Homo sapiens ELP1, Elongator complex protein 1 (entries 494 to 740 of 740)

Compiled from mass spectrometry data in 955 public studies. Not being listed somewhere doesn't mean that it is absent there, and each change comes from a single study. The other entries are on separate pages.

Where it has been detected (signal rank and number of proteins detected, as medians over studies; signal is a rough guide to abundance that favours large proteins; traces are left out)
• SK-N-SH cells (Homo sapiens with Japanese encephalitis virus)	#2200 of 3200 (1 study)
• prostate cancer organoids	#3300 of 7100 (1 study)
• granulosa cells	#2800 of 5200 (2 studies, 2600 to 3100)
• A431 cells	#3500 of 7900 (3 studies, 2700 to 3900)
• prostate cancer cells	#3600 of 8400 (2 studies, 3400 to 3900)
• AGS cells	#3200 of 6500 (2 studies, 2800 to 3600)
• leukemic stem/progenitor cells	#3500 of 7800 (1 study)
• breast tumor	#3300 of 6700 (1 study)
• gastric cancer cell lines	#3500 of 7500 (1 study)
• pheochromocytoma cells	#2400 of 3600 (1 study)
• microglia	#3400 of 7200 (1 study)
• skin tumor	#3300 of 6500 (1 study)
• NIH:OVCAR-3 cells	#2900 of 4900 (1 study)
• transplanted colon organoids	#2800 of 4700 (1 study)
• liver spheroids	#3100 of 5900 (1 study)
• carotid atherosclerotic plaque	#2700 of 4400 (1 study)
• metastatic pancreatic ductal adenocarcinoma tumor	#3400 of 7000 (1 study)
• bone marrow mesenchymal progenitor cells	#2400 of 3500 (1 study)
• LP-1 cells	#3700 of 8100 (1 study)
• RCC4 cells	#3300 of 6300 (1 study)
• hepatocytes	#2700 of 4100 (1 study)
• IMR-90 cells	#3600 of 7500 (1 study)
• choroid plexus organoids	#3300 of 6300 (1 study)
• pluripotent stem cell-derived neurons	#2700 of 4100 (1 study)
• SK-HEP-1 cells	#2500 of 3600 (1 study)
• RPTEC/TERT1 cells	#2600 of 4000 (1 study)
• peripheral blood leukemia cells	#3100 of 5600 (3 studies, 3100 to 3700)
• Calu-3 cells	#3600 of 7400 (2 studies, 3500 to 3700)
• OV231 cells	#3600 of 7200 (1 study)
• iPSC-derived macrophages	#3600 of 7200 (2 studies, 3500 to 3700)
• patient-derived tumoroids	#3400 of 6600 (1 study)
• lung tumor	#3200 of 5700 (4 studies, 2300 to 4400)
• acute myeloid leukemia cells	#2800 of 4300 (1 study)
• NCI-H292 cells	#3300 of 6000 (1 study)
• liver endothelial cells	#3900 of 8400 (1 study)
• iPSC-derived midbrain dopaminergic neurons	#3500 of 6800 (2 studies, 3300 to 3800)
• jejunal enteroids	#3500 of 6700 (1 study)
• double-positive cells	#3200 of 5800 (1 study)
• cardiac endothelial cells	#3900 of 8400 (1 study)
• MEG-01 cells	#3700 of 7300 (2 studies, 3600 to 3800)
• peripheral blood leukocytes	#2700 of 4100 (1 study)
• liver metastasis	#3600 of 7000 (1 study)
• H441 cells	#3800 of 7700 (2 studies, 3800 to 3900)
• bone marrow mesenchymal stromal cells	#3300 of 5800 (1 study)
• hippocampal graft (Homo sapiens with Mus musculus)	#3800 of 7600 (1 study)
• endothelial colony forming cells	#4000 of 8300 (1 study)
• left ventricle	#3500 of 6200 (3 studies, 3000 to 3500)
• CD34+ bone marrow cells	#2800 of 4100 (1 study)
• KMS-34 cells	#3000 of 4700 (1 study)
• head and neck squamous cell carcinoma tumor	#4300 of 9200 (1 study)
• kidney	#3300 of 5400 (2 studies, 2900 to 3700)
• brain	#3400 of 5700 (2 studies, 2800 to 4000)
• coronary artery endothelial cells	#3100 of 4800 (2 studies, 3000 to 3200)
• cerebral cortex	#3400 of 5600 (3 studies, 3100 to 3500)
• vertebra	#3400 of 5700 (1 study)
• SK-N-SH cells (Homo sapiens with Severe acute respiratory syndrome coronavirus 2)	#3100 of 4600 (1 study)
• MD55A3 cells	#4000 of 7700 (1 study)
• synovial fibroblasts	#3500 of 6000 (1 study)
• intestinal organoid monolayers (Homo sapiens with microbial community)	#3700 of 6300 (1 study)
• neurons	#3500 of 5800 (1 study)
• induced hepatocytes	#3500 of 5900 (1 study)
• EBC-1 cells	#3900 of 7100 (1 study)
• temporal cortex	#3200 of 4800 (2 studies, 2800 to 3700)
• AMO-1 cells	#3400 of 5300 (1 study)
• KURAMOCHI cells	#3300 of 5100 (1 study)
• SET-2 cells	#3600 of 5900 (1 study)
• skull	#3400 of 5100 (1 study)
• right atrium	#3400 of 5200 (2 studies, 3200 to 3700)
• exocrine pancreas parenchyma	#3600 of 5900 (1 study)
• blood outgrowth endothelial cells	#4300 of 8300 (1 study)
• CD4+ CAR-T cells	#3400 of 5100 (1 study)
• left atrium	#3500 of 5300 (1 study)
• dentate gyrus	#3300 of 4900 (1 study)
• valve interstitial cells	#4200 of 7600 (1 study)
• N/TERT-1 keratinocytes	#4000 of 6900 (1 study)
• SEM cells	#4400 of 8100 (1 study)
• fibroblasts (Homo sapiens with Human betaherpesvirus 5)	#4300 of 6900 (1 study)
• PEO1 cells	#4400 of 6300 (1 study)
• jejunal mucosa	#4500 of 6400 (1 study)
• proximal tubular epithelial cells	#4400 of 6400 (1 study)

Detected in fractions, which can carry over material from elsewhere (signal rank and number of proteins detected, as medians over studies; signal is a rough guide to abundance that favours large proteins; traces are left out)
• MIHA cells, extracellular vesicles	#99 of 1800 (1 study)
• virions (Zaire ebolavirus with Homo sapiens)	#280 of 3300 (1 study)
• Huh7 cells, cytoplasm	#400 of 5700 (1 study)
• fibroblasts, cytosol	#440 of 6100 (1 study)
• fibroblasts, cytosol (Homo sapiens with Murine respirovirus)	#430 of 5900 (1 study)
• HEK293T cells, FUS droplets	#440 of 2400 (1 study)
• LAPC-4 cells, extracellular vesicles	#780 of 5600 (1 study)
• HEK293 cells, cytosol	#640 of 3500 (1 study)
• C-33 A cells, cytoplasm	#550 of 2300 (1 study)
• HEK293T cells, extracellular vesicles	#580 of 2100 (1 study)
• HEK293F cells, sucrose cushion pellet	#570 of 2000 (1 study)
• trophectoderm stem cells, nanovesicles	#580 of 2100 (1 study)
• HCT116 cells, cytoplasm	#710 of 2700 (1 study)
• angular gyrus, sarkosyl-insoluble fraction	#1300 of 7500 (1 study)
• H1299 cells, nuclear inclusions	#850 of 3300 (1 study)
• K562 cells, NP-40-soluble fraction	#1100 of 5400 (1 study)
• LNCaP cells, extracellular vesicles	#960 of 3800 (1 study)
• T128 cells, cell surface	#820 of 2800 (1 study)
• 16HBE14o- cells, microvesicles	#970 of 3800 (1 study)
• KE-37 cells, centrosomes	#900 of 3000 (1 study)
• HEK293T cells, microsomes	#1200 of 5600 (1 study)
• HEK293F cells, cytoplasm	#1300 of 5700 (1 study)
• fibroblasts, organelles	#1500 of 6700 (1 study)
• fibroblasts, organelles (Homo sapiens with Murine respirovirus)	#1500 of 6700 (1 study)
• metastatic melanoma tissue, extracellular vesicles	#1500 of 6000 (1 study)
• HEK293 cells, soluble fraction	#1300 of 4300 (1 study)
• Jurkat cells, extracellular vesicles	#1300 of 4600 (1 study)
• HBEC34-KT cells, culture medium	#1500 of 5000 (1 study)

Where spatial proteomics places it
• cytosol	HEK293 cells, THP-1 cells, A549 cells

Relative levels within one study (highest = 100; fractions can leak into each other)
• liver sinusoidal endothelial cells 100, hepatic stellate cells 57, Kupffer cells 30, hepatocytes 10
• RKO cells 100, induced pluripotent stem cells 66, HT-29 cells 47
• HL-60 cells 100, EOL-1 cells 79, OCI-AML5 cells 75, PLB-985 cells 72, down to SET-2 cells 12
• A375 cells 100, G-361 cells 97, RPMI-7951 cells 80, SH-4 cells 74, down to SK-MEL-3 cells 41
• COR-L24 cells 100, KYSE-270 cells 54, TT cells 30, SU.86.86 cells 22
• fractions of trophectoderm stem cells: nanovesicles 100, whole 26, extracellular vesicles 16
• Huh7 cells 100, HepG2 cells 89, HuH-6 cells 48, HuH-1 cells 45, down to PH5CH hepatocytes 29
• BLM cells 100, NCI-H1975 cells 84, K562 cells 72, NCI-H2030 cells 72, down to A431 cells 29
• MIA PaCa-2 cells 100, Panc 10.05 cells 50, PANC-1 cells 44, AsPC-1 cells 44, down to SW1990 cells 31
• Huh7 cells 100, HepG2 cells 89, Huh-6 cells 48, HuH-1 cells 45, down to PH5CH cells 28
• fractions of neural stem cells: cytosol 100, whole 88, nucleus 28
• fractions of MDA-MB-231 cells: small extracellular vesicles 100, blebbisomes 62, motile vesicles 41, large extracellular vesicles 22

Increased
• osteogenic induction for 14 days vs growth medium (day 0), mock control cells [human ASC/TERT1 adipose-derived mesenchymal stem cells carrying an empty vector]: 1.8x (n=3)
• bone marrow (immature) reticulocytes vs circulating reticulocytes [human bone marrow reticulocytes vs human circulating reticulocytes isolated from peripheral blood]: 1.9x (n=4)
• 3D culture vs 2D culture [human C3A hepatocellular carcinoma cells]: 1.5x (n=3)
• SARS-CoV-2 infection (24 h) vs mock [human Calu-3 cells]: 1.5x (n=3)
• colon tumour vs non-tumour mucosa [extracellular vesicles isolated from the interstitium of human colon tissue]: 2.1x (n=10)
• doxycycline-induced EWSR1-FLI1 knockdown vs untreated [human EW-7 Ewing sarcoma cells with doxycycline-inducible EWSR1-FLI1 shRNA]: 1.6x (n=3)
• Httex1 72Q vs Httex1 16Q [urea-soluble insoluble fraction of human HEK293 cells transfected with huntingtin exon 1 constructs]: 2.5x (n=3)
• Httex1 72Q-GFP vs GFP alone [urea-soluble insoluble fraction of human HEK293 cells transfected with huntingtin exon 1 constructs]: 2.1x (n=3)
• HNF4A DNA-binding domain deletion vs wild type, at day 9 [hepatic progenitor cells (day 9 of differentiation) derived from human embryonic stem cells]: 1.5x (n=4)
• day 2 vs day 0 of neuronal differentiation [H9 human embryonic stem cells differentiating into induced neurons by NGN2 induction]: 1.4x (n=2)
• day 4 vs day 0 of neuronal differentiation [H9 human embryonic stem cells differentiating into induced neurons by NGN2 induction]: 1.4x (n=2)
• iPSC 201B7 vs parental dermal fibroblasts [human induced pluripotent stem cells 201B7 vs human dermal fibroblasts HDF1388 in culture]: 1.6x (n=3)
• JC polyomavirus infection (day 21) vs mock infection [small extracellular vesicles from the supernatant of human iPSC-derived astrocytes]: 1.6x (n=4)
• ATP6V1E1 knockdown vs non-targeting control [lysosomes isolated by Lyso-IP from human K562 CRISPRi cells (total lysosomal extract)]: 1.3x (n=3)
• NASH vs healthy liver [liver biopsies from adults]: quantified only in NASH (n=4)
• squamous cell carcinoma vs adenocarcinoma [primary non-small cell lung tumours from patients]: 1.8x (n=24)
• 2% DMSO vs N2B27 medium without DMSO [human naive pluripotent stem cells differentiated in 2D culture toward trophectoderm]: 1.6x
• etoposide-resistant WERI-ETOR vs parental WERI-RB1 [human WERI-RB1 retinoblastoma cells]: 1.5x (n=5)

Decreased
• CR-1-31-B (10 nM, 36 h) vs DMSO [human A375 melanoma cells]: 1.6x (n=4)
• 24 h after induction vs uninduced, both DMSO vehicle [chromatin fraction of human BLaER1 cells]: 1.5x (n=3)
• 1% O2 for 24 h then 24 h normoxia vs healthy normoxia [choroid plexus organoids grown from a human stem cell line]: 1.6x (n=9)
• cortical organoids (IDMA medium) vs undifferentiated iPSCs [10-week cortical organoids differentiated from human induced pluripotent stem cells vs human induced pluripotent stem cells (UCLiOO017-A-1 line)]: 2x (n=3)
• cortical organoids (BrainPhys medium) vs undifferentiated iPSCs [10-week cortical organoids differentiated from human induced pluripotent stem cells vs human induced pluripotent stem cells (UCLiOO017-A-1 line)]: 1.8x (n=3)
• 60 days of differentiation vs undifferentiated stem cells [human neocortex-derived neuroepithelial stem cell cultures]: 1.6x (n=3)
• 120 days of differentiation vs undifferentiated stem cells [human neocortex-derived neuroepithelial stem cell cultures]: 1.8x (n=2)
• MRPS27 knockout vs wild type [human HEK293 cells]: 2x (n=4)
• MRPS31 knockout vs wild type [human HEK293 cells]: 3.2x (n=4)
• doxycycline induction of GFP-TDP-43 wild type vs uninduced [human HEK-293 cells with a doxycycline-inducible GFP-TDP-43 wild type transgene]: 2.1x (n=4)
• chronic heat stress 39 °C for 4 days vs 37 °C, wild type [human HEK293T cells]: 1.8x (n=3)
• chronic heat stress 39 °C for 4 days vs 37 °C, Hsp90α knockout [human HEK293T cells]: 1.6x (n=3)
• chronic heat stress 39 °C for 4 days vs 37 °C, Hsp90β knockout [human HEK293T cells]: 1.7x (n=3)
• cPDS vs untreated [human HEK293T cells]: 1.5x (n=5)
• 10 µM tebufenpyrad vs DMSO, 24 h [differentiated human HepaRG liver cells]: 2.1x (n=3)
• day 7 vs day 0 of differentiation [human imBMEP-A immortalized bone marrow erythroid progenitor cells]: 19x (n=8)
• Inflachromene (5 days) vs untreated [proliferative early-passage human IMR90 lung fibroblasts]: 2.1x (n=3)
• DMAG-17 (3 days) vs untreated [proliferative early-passage human IMR90 lung fibroblasts]: 1.8x (n=3)
• Ngn2-induced neurons (18 days) vs hiPSCs [human hiPSC-derived Ngn2-induced neurons vs human hiPSCs]: 2.5x (n=2)
• 9 days of differentiation vs undifferentiated iPSCs [human iPSC-derived NGN2-induced glial-free excitatory neurons (igNeurons) differentiated from iPSCs]: 3.2x (n=3)
• day 40 neurons vs undifferentiated iPSCs [human iPSC-derived NGN2-induced glial-free excitatory neurons (igNeurons) differentiated from iPSCs]: 2.5x (n=3)
• day 17 of differentiation vs day 0 [human induced pluripotent stem cells differentiated into keratinocytes in culture]: 1.8x (n=5)
• day 7 of neuronal differentiation vs undifferentiated iPSCs [human KOLF2.1J iPSCs differentiated into neurons in culture]: 2.2x (n=5)
• day 10 of neuronal differentiation vs undifferentiated iPSCs [human KOLF2.1J iPSCs differentiated into neurons in culture]: 3.1x (n=5)
• day 14 of neuronal differentiation vs undifferentiated iPSCs [human KOLF2.1J iPSCs differentiated into neurons in culture]: 3.6x (n=5)
• day 21 of neuronal differentiation vs undifferentiated iPSCs [human KOLF2.1J iPSCs differentiated into neurons in culture]: 2.8x (n=5)
• day 28 of neuronal differentiation vs undifferentiated iPSCs [human KOLF2.1J iPSCs differentiated into neurons in culture]: 3.6x (n=5)
• day 7 of differentiation vs day 0 iPSCs [human Ff-I01 iPSCs differentiated into hepatocyte-like cells in 2D culture]: 2x (n=3)
• day 9 of differentiation vs day 0 iPSCs [human Ff-I01 iPSCs differentiated into hepatocyte-like cells in 2D culture]: 1.6x (n=3)
• day 11 of differentiation vs day 0 iPSCs [human Ff-I01 iPSCs differentiated into hepatocyte-like cells in 2D culture]: 1.9x (n=3)
• day 13 of differentiation vs day 0 iPSCs [human Ff-I01 iPSCs differentiated into hepatocyte-like cells in 2D culture]: 2.3x (n=3)
• day 17 of differentiation vs day 0 iPSCs [human Ff-I01 iPSCs differentiated into hepatocyte-like cells in 2D culture]: 3.6x (n=2)
• apical-out suspension culture vs Matrigel culture, both in differentiation medium for 6 days [human jejunal enteroids derived from adult stem cells]: 2.8x (n=4)
• Melbourne Medium vs conventional DMEM, both in 2D culture [human MCF-7 breast cancer cells]: 1.5x (n=4)
• palbociclib (7 days) vs DMSO [serum-free culture medium of human MDA-MB-231 breast cancer cells]: 1.4x (n=3)
• Melbourne Medium vs conventional DMEM, both in 2D culture [human MDA-MB-231 breast cancer cells]: 1.9x (n=4)
• ALKAL2 with lorlatinib vs ALKAL2 alone, 24 h [human NB1 neuroblastoma cells]: 1.4x (n=2)
• 500 nM brequinar (7 days) vs DMSO [human PaTu-8902 pancreatic cancer cells]: 1.4x (n=3)
• 5 uM brequinar (7 days) vs DMSO [human PaTu-8902 pancreatic cancer cells]: 1.5x (n=3)
• day 8 vs day 0 of neuronal induction, 2D culture [human ReNcell neural stem cells differentiated into neurons]: 1.5x (n=2)
• day 18 vs day 0 of neuronal induction, 2D culture [human ReNcell neural stem cells differentiated into neurons]: 1.3x (n=2)
• 10 µM TBBPA vs DMSO (8 days) [in vitro differentiated human SGBS adipocytes]: 1.7x (n=4)
• retinoic acid (7 days) vs vehicle [human SH-SY5Y neuroblastoma cells]: quantified only in vehicle 7 d (n=3)
• retinoic acid in 10% FBS for 6 days vs undifferentiated [human SH-SY5Y neuroblastoma cells]: 1.8x (n=3)
• retinoic acid then retinoic acid plus TPA in 10% FBS for 6 days vs undifferentiated [human SH-SY5Y neuroblastoma cells]: 1.8x (n=3)
• retinoic acid in 3% FBS for 6 days vs undifferentiated [human SH-SY5Y neuroblastoma cells]: 1.6x (n=3)
• PMA-differentiated M0 macrophages vs undifferentiated THP-1 monocytes [PMA-differentiated human THP-1 macrophages vs human THP-1 cells]: 1.8x (n=3)
• H2O2 (20 min) vs untreated [chromatin fraction of human U2OS cells]: 1.6x (n=4)
• H2O2 (60 min) vs untreated [chromatin fraction of human U2OS cells]: 1.9x (n=4)
• reconditioning with whole blood vs decellularized [tissue-engineered human veins]: 1.4x (n=15)

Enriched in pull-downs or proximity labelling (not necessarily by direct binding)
• GFP-USP11(C318S) pull-down vs GFP alone [anti-GFP pull-downs from human 293 cells]: quantified only in USP11 C318S (n=3)
• FLAG-RSK3 pull-down vs empty FLAG vector pull-down [anti-FLAG pull-downs from human 293GP cells]: quantified only in FLAG-RSK3 (n=3)
• 3xFLAG-AMBRA1 pull-down vs 3xFLAG alone, both with pevonedistat [anti-FLAG pull-downs from human CHLA-266 atypical teratoid rhabdoid tumor cells]: 2x (n=5)
• RAF1 catalytic domain-TurboID vs GFP-TurboID, both serum starved for 20 h [streptavidin pull-downs of biotinylated proteins from human cells with doxycycline-inducible TurboID fusions]: 2.1x (n=3)
• biotin labeling vs no biotin, both after bafilomycin A1 pretreatment [streptavidin pull-downs from human cells expressing miniTurbo-OPTN-GFP]: 4.1x (n=4)
• ADAR1 p150 EAA mutant bait vs GFP control bait, no interferon [tagged-bait pull-downs from human Flp-In T-REx 293 cells]: 6.7x (n=3)
• FLAG-MAPK1 pull-down vs empty vector pull-down [anti-FLAG pull-downs from human HCT116 colon cancer cells]: 2.9x (n=6)
• TurboID-SCAPER pull-down vs untagged cells, both with combretastatin A4 [streptavidin pull-downs of biotinylated proteins from human Flp-In T-REx HEK293 cells]: 3.7x (n=2)
• APEX2-ULK1 vs APEX2 alone, both with non-targeting siRNA [APEX2 proximity-labelling streptavidin pull-downs from human HEK293 Flp-In T-REx cells]: 3.6x (n=3)
• GFP-MGF360-21R pull-down vs GFP alone [anti-GFP pull-downs from human HEK293 cells infected with ASFV]: 2.2x (n=3)
• APEX-ABCC4 vs knockout cells without APEX construct, DMSO-treated [streptavidin pull-downs of APEX-ABCC4 proximity labeling in ABCC4-knockout HEK293 cells]: quantified only in ABCC4 DMSO (n=2)
• HA-miniTurboID-DPP9 S730A pull-down vs cells without bait, both with thapsigargin [streptavidin pull-downs of biotinylated proteins from human HEK293 DPP9 knockout Flp-In T-REx cells]: 11x (n=2)
• MEK1-TurboID vs GFP-TurboID control, both with doxycycline and biotin [streptavidin pull-downs from human HEK293 T-REx cells with doxycycline-inducible V5-TurboID fusions]: 2.2x (n=3)
• Halo-SAP25 del110-119 pull-down vs Halo alone [Halo-tag affinity purifications from transiently transfected human 293T cells]: quantified only in SAP25 del110-119 (n=3)
• TwinStrep-AMPK alpha1 pull-down vs vector control pull-down [Strep affinity pull-downs from human HEK293T cells]: 7.8x (n=3)
• HA-ACKR3 pull-down vs empty plasmid mock pull-down [anti-HA pull-downs from human HEK293T cells transiently transfected with plasmid]: 5.1x (n=3)
• Strep-tagged ubiquitin pull-down vs empty beads [Strep-Tactin pull-downs from human HEK293T whole cell extract]: 2.1x (n=3)
• FAM134C homodimer pull-down vs Venus fragments alone [anti-GFP pull-downs from human HEK293T cells transiently expressing split-Venus fragments]: 7.3x (n=3)
• ZNF746 miniTurbo pull-down (DMSO) vs NLS-miniTurbo control [streptavidin pull-downs of biotinylated proteins from human HEK293T cells expressing miniTurbo fusions]: quantified only in ZNF746 DMSO (n=3)
• HBc-HA pull-down vs empty vector control pull-down [anti-HA pull-downs from human HepG2-NTCP cells transfected with empty vector or HA-tagged hepatitis B virus core protein]: quantified only in HBc-HA (n=3)
• Kv1.3-TurboID fusion pull-down vs non-TurboID control pull-down [streptavidin pull-downs of biotinylated proteins from human Jurkat T cells]: quantified only in Kv1.3-TurboID (n=3)
• AS25 monobody pull-down vs HA4 Y87A control monobody pull-down [streptavidin pull-downs with biotinylated monobodies from human K562 cell lysate]: 9.2x (n=3)
• IFNAR2-TurboID vs Lyn11-GFP-TurboID, no IFN-α2 [streptavidin pull-downs of biotinylated proteins from human MRC-5/hTERT lung fibroblasts expressing TurboID fusions]: quantified only in IFNAR2 0 min (n=3)
• anti-ZNF768 antibody pull-down vs anti-Pes1 control antibody pull-down [anti-immunoprecipitates from human Raji cells]: 98x (n=3)
• APEX2-CCNF biotinylation with biotin-phenol vs without biotin-phenol [streptavidin pull-downs from human SH-SY5Y cells stably expressing myc-APEX2-CCNF]: 3.1x (n=3)
• HA-FLAG-CCNF pull-down vs HA-FLAG-TBC1D7 pull-down [anti-HA pull-downs from human SH-SY5Y cells stably expressing HA-FLAG-tagged proteins]: 4.2x (n=3)
• probe 2 vs Navtemadlin alone without probe [streptavidin-enriched proteins from human SJSA-1 cells photo-crosslinked with clickable probes]: quantified only in Probe 2 (n=4)
• HA-NPHP4 wild-type pull-down vs HA-GFP alone [anti-HA pull-downs from human SK-N-BE2 neuroblastoma cells expressing HA-tagged proteins]: quantified only in NPHP4 WT (n=4)
• HA-NPHP4 S862N pull-down vs HA-GFP alone [anti-HA pull-downs from human SK-N-BE2 neuroblastoma cells expressing HA-tagged proteins]: quantified only in NPHP4 S862N (n=4)
• APEX2-ULK1 wild type vs APEX2 alone, both tethered to mitochondria [APEX2 proximity-labelling streptavidin pull-downs from human U2OS Flp-In T-REx cells expressing mitochondria-anchored FRB-FIS1]: 3.6x (n=3)

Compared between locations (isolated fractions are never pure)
• nucleus vs cytosol, resting cells [Homo sapiens CD4+ T cells]: 5x lower (n=3)
• membrane/organelle fraction vs cytosol, resting cells [Homo sapiens CD4+ T cells]: 3.4x lower (n=3)
• nucleus vs cytoplasm in mock-infected cells [Homo sapiens cultured cells]: 36x lower (n=4)
• exomeres vs extracellular vesicle pellet, 2D culture [conditioned medium of human DiFi colorectal cancer cells]: 8.6x lower (n=3)
• supermeres vs extracellular vesicle pellet, 2D culture [conditioned medium of human DiFi colorectal cancer cells]: quantified only in EV pellet 2D (n=3)
• embryonic stem cells vs foreskin fibroblasts [Homo sapiens]: quantified only in hESCs (n=3)
• fibroblasts vs iPSCs [Homo sapiens]: 1.3x lower (n=3)
• nuclear fraction vs cytoplasmic fraction [Homo sapiens HEK293F cells]: 2.8x lower (n=4)
• hepatic stellate cells vs hepatocytes [Homo sapiens]: 4.6x higher (n=3)
• HepG2 cells vs PH5CH hepatocytes [Homo sapiens]: 3x higher (n=3)
• HT-29 cells vs iPSCs [Homo sapiens]: 1.4x lower (n=3)
• neurites vs somata, wild-type ZNF804A [Homo sapiens iPSC-derived cortical neurons]: 1.7x higher (n=5)
• KURAMOCHI vs OVSAHO cells [Homo sapiens]: 1.5x lower (n=6)
• KURAMOCHI vs CAOV3 cells [Homo sapiens]: 1.8x lower (n=6)
• liver sinusoidal endothelial cells vs hepatocytes [Homo sapiens]: 8.4x higher (n=3)
• MoVes vs small EVs [extracellular vesicles from human MDA-MB-231 breast cancer cells]: 2.3x lower (n=3)
• nucleus vs whole cell input [human neural stem cells]: 2.8x lower (n=4)
• nucleus vs cytosol [human neural stem cells]: 3.3x lower (n=4)
• hSYN1::dTomato+ neurons vs SOX2::EGFP+ progenitors at day 40 [Homo sapiens]: 1.4x lower (n=3)
• RKO cells vs iPSCs [Homo sapiens]: 1.5x higher (n=3)
• extruded nanovesicles vs whole cell lysate [Homo sapiens trophectoderm stem cells]: 3.3x higher (n=5)

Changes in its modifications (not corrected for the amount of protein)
• K938 acetylation (O95163): HDAC3 knockout with catalytically inactive HDAC3 vs wild type [human HAP1 cells]: 1.6x lower (n=3)
• K968 acetylation (O95163): HDAC3 knockout with catalytically inactive HDAC3 vs wild type [human HAP1 cells]: 1.7x lower (n=3)
• S471 phosphorylation (O95163): MRTX1257 (24 h) vs DMSO [human NCI-H358 lung cancer cells]: 1.5x lower (n=4)
• S471 phosphorylation (O95163): MRTX1257 (24 h) vs DMSO [human MIA PaCa-2 pancreatic cancer cells]: 1.4x lower (n=4)
• S471 phosphorylation (O95163): 4 days vs 0 min of differentiation [human pluripotent stem cells differentiating into cerebral organoids]: 1.5x higher (n=4)
• S471 phosphorylation (O95163): 8 days vs 0 min of differentiation [human pluripotent stem cells differentiating into cerebral organoids]: 2x higher (n=4)
• S867 phosphorylation (O95163): 10% serum (10 min) vs untreated [human HaCaT cells]: 6.5x higher (n=4)